Vitis vinifera Pyrophosphate--fructose 6-phosphate 1-phosphotransferase subunit alpha (PFP-ALPHA)

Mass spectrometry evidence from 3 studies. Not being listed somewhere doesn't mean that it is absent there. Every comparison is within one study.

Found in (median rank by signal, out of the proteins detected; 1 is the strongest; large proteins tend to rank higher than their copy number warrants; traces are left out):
* berry mesocarp [no. 100 of 1400 (1 study)]
* berry skin (Vitis vinifera with Vitis berlandieri with Vitis riparia) [no. 120 of 1000 (1 study)]
* berry skin [no. 130 of 1000 (1 study)]
* berry skin (Vitis vinifera with Vitis labrusca) [no. 180 of 820 (1 study)]
* young leaf (Vitis vinifera with Grapevine red blotch virus) [no. 370 of 2400 (1 study)]
* young leaf [no. 420 of 2400 (1 study)]
* leaf (Vitis vinifera with Grapevine red blotch virus) [no. 940 of 3000 (1 study)]
* leaf [no. 990 of 2900 (1 study)]
* leaf petiole (Vitis vinifera with Grapevine red blotch virus) [no. 1600 of 4000 (1 study)]
* leaf petiole [no. 2600 of 3900 (1 study)]